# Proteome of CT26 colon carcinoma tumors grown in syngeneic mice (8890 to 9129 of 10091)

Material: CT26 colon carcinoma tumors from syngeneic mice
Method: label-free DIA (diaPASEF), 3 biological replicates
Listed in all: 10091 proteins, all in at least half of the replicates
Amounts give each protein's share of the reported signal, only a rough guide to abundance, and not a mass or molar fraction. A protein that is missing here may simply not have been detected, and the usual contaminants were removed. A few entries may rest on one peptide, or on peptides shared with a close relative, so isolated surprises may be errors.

Taf1b (TATA box-binding protein-associated factor RNA polymerase I subunit B): 1.6 ppm; Tmem35b (Transmembrane protein 35B): 1.6 ppm; Ccdc80 (Coiled-coil domain-containing protein 80): 1.6 ppm; Dgcr2 (Integral membrane protein DGCR2/IDD): 1.6 ppm; Vill (Villin-like protein): 1.6 ppm; Cenpt (Centromere protein T): 1.6 ppm; Cep135 (Centrosomal protein of 135 kDa): 1.6 ppm; Elk4 (ETS domain-containing protein Elk-4): 1.6 ppm; Map2k5 (Dual specificity mitogen-activated protein kinase kinase 5): 1.6 ppm; Lrrc58 (Leucine-rich repeat-containing protein 58): 1.6 ppm; Fli1 (Friend leukemia integration 1 transcription factor): 1.6 ppm; Ino80d (INO80 complex subunit D): 1.6 ppm; Slc66a2 (Solute carrier family 66 member 2): 1.6 ppm; Castor1 (Cytosolic arginine sensor for mTORC1 subunit 1): 1.6 ppm; Tnrc18 (Trinucleotide repeat-containing gene 18 protein): 1.6 ppm; Vil1 (Villin-1): 1.6 ppm, found in 2 of 3; Zranb3 (DNA annealing helicase and endonuclease ZRANB3): 1.6 ppm; Kansl1 (KAT8 regulatory NSL complex subunit 1): 1.6 ppm; Fbxw4 (F-box/WD repeat-containing protein 4): 1.6 ppm; Aldh1a3 (Retinaldehyde dehydrogenase 3): 1.6 ppm; Q5EBG8 (Uncharacterized protein C1orf50 homolog): 1.6 ppm; Slco2a1 (Solute carrier organic anion transporter family member 2A1): 1.6 ppm, found in 2 of 3; Rac3 (Ras-related C3 botulinum toxin substrate 3): 1.6 ppm.
Cd8b (T-cell surface glycoprotein CD8 beta chain): 1.6 ppm; Dapp1 (Dual adapter for phosphotyrosine and 3-phosphotyrosine and 3-phosphoinositide): 1.6 ppm; Serpinb5 (Serpin B5): 1.6 ppm; Spire1 (Protein spire homolog 1): 1.6 ppm; Myh3 (Myosin-3): 1.6 ppm, found in 2 of 3; Sgms2 (Phosphatidylcholine:ceramide cholinephosphotransferase 2): 1.6 ppm; Mpp7 (MAGUK p55 subfamily member 7): 1.6 ppm, found in 2 of 3; Senp6 (Sentrin-specific protease 6): 1.6 ppm; S100pbp (S100P-binding protein): 1.6 ppm; Fcrl6 (Fc receptor-like protein 6): 1.6 ppm; Ccnd2 (G1/S-specific cyclin-D2): 1.6 ppm; Rhpn2 (Rhophilin-2): 1.6 ppm; Il2rb (Interleukin-2 receptor subunit beta): 1.6 ppm; Fuca2 (Plasma alpha-L-fucosidase): 1.6 ppm; Gask1b (Golgi-associated kinase 1B): 1.6 ppm; Sphk1 (Sphingosine kinase 1): 1.6 ppm; Faah (Fatty-acid amide hydrolase 1): 1.6 ppm, found in 2 of 3; Hs6st1 (Heparan-sulfate 6-O-sulfotransferase 1): 1.6 ppm; Eps8l3 (Epidermal growth factor receptor kinase substrate 8-like protein 3): 1.5 ppm, found in 2 of 3; Nrcam (Neuronal cell adhesion molecule): 1.5 ppm; Ptpdc1 (Protein tyrosine phosphatase domain-containing protein 1): 1.5 ppm; Lrrcc1 (Leucine-rich repeat and coiled-coil domain-containing protein 1): 1.5 ppm; Rnf168 (E3 ubiquitin-protein ligase RNF168): 1.5 ppm.
Cd22 (B-cell receptor CD22): 1.5 ppm; Nsun7 (Putative methyltransferase NSUN7): 1.5 ppm; TCAIM (T-cell activation inhibitor, mitochondrial): 1.5 ppm; Sesn3 (Sestrin-3): 1.5 ppm; Mus81 (Structure-specific endonuclease subunit MUS81): 1.5 ppm; Cep162 (Centrosomal protein of 162 kDa): 1.5 ppm; Csf1 (Macrophage colony-stimulating factor 1): 1.5 ppm; Ikzf5 (Zinc finger protein Pegasus): 1.5 ppm; Ufsp1 (Ufm1-specific protease 1): 1.5 ppm; Large2 (Xylosyl- and glucuronyltransferase LARGE2): 1.5 ppm, found in 2 of 3; Cpeb4 (Cytoplasmic polyadenylation element-binding protein 4): 1.5 ppm; Glcci1 (Glucocorticoid-induced transcript 1 protein): 1.5 ppm; Spire2 (Protein spire homolog 2): 1.5 ppm; Galnt3 (Polypeptide N-acetylgalactosaminyltransferase 3): 1.5 ppm; Sgsm3 (Small G protein signaling modulator 3): 1.5 ppm; Peg3 (Paternally-expressed gene 3 protein): 1.5 ppm, found in 2 of 3; Hook1 (Protein Hook homolog 1): 1.5 ppm; Phkg1 (Phosphorylase b kinase gamma catalytic chain, skeletal muscle/heart isoform): 1.5 ppm; Pak3 (Serine/threonine-protein kinase PAK 3): 1.5 ppm, found in 2 of 3; Rtel1 (Regulator of telomere elongation helicase 1): 1.5 ppm; P01665 (Ig kappa chain V-III region PC 7043): 1.5 ppm; Gkap1 (G kinase-anchoring protein 1): 1.5 ppm; Lin52 (Protein lin-52 homolog): 1.5 ppm.
Ang (Angiogenin): 1.5 ppm; Cadm4 (Cell adhesion molecule 4): 1.5 ppm, found in 2 of 3; Zzz3 (ZZ-type zinc finger-containing protein 3): 1.5 ppm; Gzf1 (GDNF-inducible zinc finger protein 1): 1.5 ppm; Ankrd26 (Ankyrin repeat domain-containing protein 26): 1.5 ppm; Cerk (Ceramide kinase): 1.5 ppm; Fut10 (GDP-fucose protein O-fucosyltransferase 3): 1.5 ppm; Sfrp1 (Secreted frizzled-related protein 1): 1.5 ppm; Cdt1 (DNA replication factor Cdt1): 1.5 ppm; Mcm10 (Protein MCM10 homolog): 1.5 ppm; Ppm1k (Protein phosphatase Mn(2+)-dependent 1K): 1.5 ppm; Nek1 (Serine/threonine-protein kinase Nek1): 1.5 ppm; Sgcb (Beta-sarcoglycan): 1.5 ppm; Rbms3 (RNA-binding motif, single-stranded-interacting protein 3): 1.5 ppm; Rbm18 (Probable RNA-binding protein 18): 1.5 ppm; Panx1 (Pannexin-1): 1.5 ppm; Fzd1 (Frizzled-1): 1.5 ppm, found in 2 of 3; Brsk2 (Serine/threonine-protein kinase BRSK2): 1.5 ppm; Myh1 (Myosin-1): 1.5 ppm; Foxs1 (Forkhead box protein S1): 1.5 ppm; Nus1 (Dehydrodolichyl diphosphate synthase complex subunit Nus1): 1.5 ppm; Sybu (Syntabulin): 1.5 ppm; Stard8 (StAR-related lipid transfer protein 8): 1.5 ppm.
Gypa (Glycophorin-A): 1.5 ppm; Aldh5a1 (Succinate-semialdehyde dehydrogenase, mitochondrial): 1.5 ppm; Mup2 (Major urinary protein 2): 1.5 ppm; Rlim (E3 ubiquitin-protein ligase RLIM): 1.5 ppm; Cntrl (Centriolin): 1.5 ppm; Chd5 (Chromodomain-helicase-DNA-binding protein 5): 1.5 ppm; Top3a (DNA topoisomerase 3-alpha): 1.5 ppm; Shank3 (SH3 and multiple ankyrin repeat domains protein 3): 1.5 ppm; Syt7 (Synaptotagmin-7): 1.5 ppm; Ift70b (Intraflagellar transport protein 70B): 1.5 ppm; Chn1 (N-chimaerin): 1.5 ppm; Mettl8 (tRNA N(3)-cytidine methyltransferase METTL8, mitochondrial): 1.5 ppm, found in 2 of 3; Fmo1 (Flavin-containing monooxygenase 1): 1.5 ppm; Hdac7 (Histone deacetylase 7): 1.5 ppm; Lox (Protein-lysine 6-oxidase): 1.5 ppm; E2f3 (Transcription factor E2F3): 1.5 ppm; E4f1 (Transcription factor E4F1): 1.5 ppm; Suv39h2 (Histone-lysine N-methyltransferase SUV39H2): 1.5 ppm; Tsnax (Translin-associated protein X): 1.5 ppm; Ighmbp2 (DNA-binding protein SMUBP-2): 1.5 ppm; Znf335 (Zinc finger protein 335): 1.5 ppm; Kdm5b (Lysine-specific demethylase 5B): 1.5 ppm; Mapkapk5 (MAP kinase-activated protein kinase 5): 1.5 ppm.
Znf496 (Zinc finger protein 496): 1.5 ppm; Crybb1 (Beta-crystallin B1): 1.5 ppm; Asnsd1 (Asparagine synthetase domain-containing protein 1): 1.5 ppm; Gng11 (Guanine nucleotide-binding protein G(I)/G(S)/G(O) subunit gamma-11): 1.5 ppm; Rimbp3 (RIMS-binding protein 3): 1.5 ppm; Ginm1 (Glycoprotein integral membrane protein 1): 1.5 ppm; Ift46 (Intraflagellar transport protein 46 homolog): 1.5 ppm; Ttyh2 (Protein tweety homolog 2): 1.5 ppm; Ikzf3 (Zinc finger protein Aiolos): 1.5 ppm; Ppp1r13b (Apoptosis-stimulating of p53 protein 1): 1.5 ppm; Col28a1 (Collagen alpha-1(XXVIII) chain): 1.5 ppm, found in 2 of 3; Map3k15 (Mitogen-activated protein kinase kinase kinase 15): 1.5 ppm; Tlr1 (Toll-like receptor 1): 1.5 ppm; Ar (Androgen receptor): 1.5 ppm; Apof (Apolipoprotein F): 1.5 ppm; Mtmr4 (Phosphatidylinositol-3,5-bisphosphate 3-phosphatase MTMR4): 1.5 ppm; Fhip2b (FHF complex subunit HOOK-interacting protein 2B): 1.4 ppm; Cdh17 (Cadherin-17): 1.4 ppm, found in 2 of 3; Mgat3 (Beta-1,4-mannosyl-glycoprotein 4-beta-N-acetylglucosaminyltransferase): 1.4 ppm; Ahsp (Alpha-hemoglobin-stabilizing protein): 1.4 ppm; Ophn1 (Oligophrenin-1): 1.4 ppm; Angptl4 (Angiopoietin-related protein 4): 1.4 ppm; Sash1 (SAM and SH3 domain-containing protein 1): 1.4 ppm.
Ptx3 (Pentraxin-related protein PTX3): 1.4 ppm; Alkbh8 (tRNA (carboxymethyluridine(34)-5-O)-methyltransferase ALKBH8): 1.4 ppm; Pla2g12a (Group XIIA secretory phospholipase A2): 1.4 ppm; Stap1 (Signal-transducing adaptor protein 1): 1.4 ppm, found in 2 of 3; Nmrk1 (Nicotinamide riboside kinase 1): 1.4 ppm; Gsta2 (Glutathione S-transferase A2): 1.4 ppm, found in 2 of 3; Flt4 (Vascular endothelial growth factor receptor 3): 1.4 ppm; Gas2l1 (GAS2-like protein 1): 1.4 ppm; Siah2 (E3 ubiquitin-protein ligase SIAH2): 1.4 ppm; Itm2a (Integral membrane protein 2A): 1.4 ppm, found in 2 of 3; Dennd3 (DENN domain-containing protein 3): 1.4 ppm; Egr2 (E3 SUMO-protein ligase EGR2): 1.4 ppm; Itgb4 (Integrin beta-4): 1.4 ppm; Apbb1 (Amyloid beta precursor protein binding family B member 1): 1.4 ppm; Fam193b (Protein FAM193B): 1.4 ppm; Sema6b (Semaphorin-6B): 1.4 ppm; Hmgn1 (Non-histone chromosomal protein HMG-14): 1.4 ppm, found in 2 of 3; Bcl6 (B-cell lymphoma 6 protein homolog): 1.4 ppm; Mtnap1 (Mitochondrial nucleoid-associated protein 1): 1.4 ppm; Tlcd2 (TLC domain-containing protein 2): 1.4 ppm; Tlr6 (Toll-like receptor 6): 1.4 ppm; Samtor (S-adenosylmethionine sensor upstream of mTORC1): 1.4 ppm; Tstd2 (Thiosulfate sulfurtransferase/rhodanese-like domain-containing protein 2): 1.4 ppm.
Blnk (B-cell linker protein): 1.4 ppm; Podn (Podocan): 1.4 ppm, found in 2 of 3; Fam174a (Membrane protein FAM174A): 1.4 ppm; Swt1 (Transcriptional protein SWT1): 1.4 ppm; Usp1 (Ubiquitin carboxyl-terminal hydrolase 1): 1.4 ppm; Cry2 (Cryptochrome-2): 1.4 ppm; Nfya (Nuclear transcription factor Y subunit alpha): 1.4 ppm; Stk17b (Serine/threonine-protein kinase 17B): 1.4 ppm; Grap (GRB2-related adapter protein): 1.4 ppm; Crabp2 (Cellular retinoic acid-binding protein 2): 1.4 ppm, found in 2 of 3; Dtwd1 (tRNA-uridine aminocarboxypropyltransferase 1): 1.4 ppm; Robo2 (Roundabout homolog 2): 1.4 ppm; Znf12 (Zinc finger protein 12): 1.4 ppm; Ociad2 (OCIA domain-containing protein 2): 1.4 ppm, found in 2 of 3; Grb7 (Growth factor receptor-bound protein 7): 1.4 ppm, found in 2 of 3; Eva1c (Protein eva-1 homolog C): 1.4 ppm; Mmel1 (Membrane metallo-endopeptidase-like 1): 1.4 ppm; Foxg1 (Forkhead box protein G1): 1.4 ppm; D3Ertd751e (UPF0462 protein C4orf33 homolog): 1.4 ppm; Vps9d1 (VPS9 domain-containing protein 1): 1.4 ppm; Sh2d1a (SH2 domain-containing protein 1A): 1.4 ppm; Adamtsl4 (ADAMTS-like protein 4): 1.4 ppm; Pcdh12 (Protocadherin-12): 1.4 ppm.
Traf5 (TNF receptor-associated factor 5): 1.4 ppm; Ccndbp1 (Cyclin-D1-binding protein 1): 1.4 ppm; Cep128 (Centrosomal protein of 128 kDa): 1.4 ppm, found in 2 of 3; Rhou (Rho-related GTP-binding protein RhoU): 1.4 ppm; Znf276 (Zinc finger protein 276): 1.4 ppm; Cd3d (T-cell surface glycoprotein CD3 delta chain): 1.4 ppm; Nacc2 (Nucleus accumbens-associated protein 2): 1.4 ppm; Tprn (Taperin): 1.4 ppm; Slc25a26 (Mitochondrial S-adenosylmethionine carrier protein): 1.4 ppm; Pcgf6 (Polycomb group RING finger protein 6): 1.4 ppm; Erbb3 (Receptor tyrosine-protein kinase erbB-3): 1.4 ppm; Lrp6 (Low-density lipoprotein receptor-related protein 6): 1.4 ppm; Fas (Tumor necrosis factor receptor superfamily member 6): 1.4 ppm; Nfkbil1 (NF-kappa-B inhibitor-like protein 1): 1.4 ppm; Gbgt1 (Globoside alpha-1,3-N-acetylgalactosaminyltransferase 1): 1.4 ppm; B4galt6 (Beta-1,4-galactosyltransferase 6): 1.4 ppm; Cdin1 (CDAN1-interacting nuclease 1): 1.4 ppm; Rccd1 (RCC1 domain-containing protein 1): 1.4 ppm; Gse1 (Genetic suppressor element 1): 1.4 ppm; Edrf1 (Erythroid differentiation-related factor 1): 1.4 ppm; Chst7 (Carbohydrate sulfotransferase 7): 1.4 ppm, found in 2 of 3; Pik3r5 (Phosphoinositide 3-kinase regulatory subunit 5): 1.4 ppm; Csgalnact1 (Chondroitin sulfate N-acetylgalactosaminyltransferase 1): 1.4 ppm.
Rnpepl1 (Aminopeptidase RNPEPL1): 1.4 ppm; Slc25a35 (Solute carrier family 25 member 35): 1.4 ppm; Kif21b (Kinesin-like protein KIF21B): 1.4 ppm; Nckap5l (Nck-associated protein 5-like): 1.4 ppm; Yod1 (Ubiquitin thioesterase OTU1): 1.4 ppm; Cd248 (Endosialin): 1.4 ppm; Dsc2 (Desmocollin-2): 1.4 ppm; Haghl (Hydroxyacylglutathione hydrolase-like protein): 1.4 ppm; Nectin4 (Nectin-4): 1.4 ppm; Ksr1 (Kinase suppressor of Ras 1): 1.4 ppm; Tmem94 (Transmembrane protein 94): 1.4 ppm; Plekhh1 (Pleckstrin homology domain-containing family H member 1): 1.4 ppm; Zdhhc18 (Palmitoyltransferase ZDHHC18): 1.3 ppm; Swsap1 (ATPase SWSAP1): 1.3 ppm; Lynx1 (Ly-6/neurotoxin-like protein 1): 1.3 ppm; Coa6 (Cytochrome c oxidase assembly factor 6 homolog): 1.3 ppm; Znf182 (Zinc finger protein 182): 1.3 ppm; Hspa12a (Heat shock 70 kDa protein 12A): 1.3 ppm; Bcl9 (B-cell CLL/lymphoma 9 protein): 1.3 ppm; Gpank1 (G patch domain and ankyrin repeat-containing protein 1): 1.3 ppm; Phf21a (PHD finger protein 21A): 1.3 ppm; Acap1 (Arf-GAP with coiled-coil, ANK repeat and PH domain-containing protein 1): 1.3 ppm; Acot6 (Acyl-coenzyme A thioesterase 6): 1.3 ppm.
Ackr1 (Atypical chemokine receptor 1): 1.3 ppm, found in 2 of 3; Zc3h8 (Zinc finger CCCH domain-containing protein 8): 1.3 ppm; Srek1ip1 (Protein SREK1IP1): 1.3 ppm; Wdsub1 (WD repeat, SAM and U-box domain-containing protein 1): 1.3 ppm; Gon4l (GON-4-like protein): 1.3 ppm; Spop (Speckle-type POZ protein): 1.3 ppm; Sfxn4 (Sideroflexin-4): 1.3 ppm, found in 2 of 3; Ift57 (Intraflagellar transport protein 57 homolog): 1.3 ppm; Eurl (Protein EURL homolog): 1.3 ppm; Sox5 (Transcription factor SOX-5): 1.3 ppm, found in 2 of 3.